Title: Acid-extracted chromatin proteins of mouse embryonic stem cells after 6 h of HDAC1 degradation

Mouse embryonic stem cells lacking endogenous HDAC1 and HDAC2 survive on a transgenic HDAC1 fused to the FKBP12(F36V) tag. The degrader dTAG-13 links this tag to the cereblon ubiquitin ligase, removing HDAC1 within an hour. HDAC1 is the catalytic core of the SIN3, NuRD and CoREST corepressor complexes. Cells were treated with dTAG-13 for 6 h or with solvent, and basic chromatin proteins were acid-extracted from the NP-40-insoluble pellet.

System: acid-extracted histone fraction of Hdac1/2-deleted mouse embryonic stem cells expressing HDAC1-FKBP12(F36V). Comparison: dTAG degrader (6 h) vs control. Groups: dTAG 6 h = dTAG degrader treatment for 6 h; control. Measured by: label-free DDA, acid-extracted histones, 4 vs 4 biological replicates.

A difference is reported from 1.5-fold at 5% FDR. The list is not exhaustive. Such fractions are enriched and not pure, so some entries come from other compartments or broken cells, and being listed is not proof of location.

Of 1092 proteins compared, 6 were higher and 5 lower in “dTAG 6 h” than in “control”.

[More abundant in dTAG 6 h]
gene	protein id	fold change
Junb	P09450	7.2x
Leng1	Q9DB98	6.4x
Brd2	Q7JJ13	4.8x
Sfn	O70456	4.3x
Taf9	Q8VI33	3.1x

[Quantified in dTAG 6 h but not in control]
gene	accession	replicates detected
Vapb	Q9QY76	4/4

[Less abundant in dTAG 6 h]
gene	accession	fold change
Ftl1	P29391	4.3x
Slc2a3	P32037	3.7x
Ncl	P09405	1.6x

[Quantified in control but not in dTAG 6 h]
gene	accession	replicates detected
Sap130	Q8BIH0	4/4
Mta2	Q9R190	4/4

SAP130, a SIN3 complex subunit, and MTA2, a NuRD scaffold, were not detected after degradation, consistent with HDAC1-containing corepressor complexes leaving chromatin along with their catalytic subunit. The bromodomain protein BRD2, which binds acetylated histones, rises, as does the immediate-early transcription factor JunB. Few proteins pass the test for change, and the extract's overall composition is stable.